## Sus scrofa SLCO2A1 (Solute carrier organic anion transporter family member)

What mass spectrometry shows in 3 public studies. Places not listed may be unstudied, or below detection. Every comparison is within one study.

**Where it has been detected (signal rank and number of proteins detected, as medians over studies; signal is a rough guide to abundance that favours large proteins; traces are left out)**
endometrium  #2600 of 5100 (1 study)
pancreas  #3100 of 6900 (1 study)
lung  #3700 of 6100 (1 study)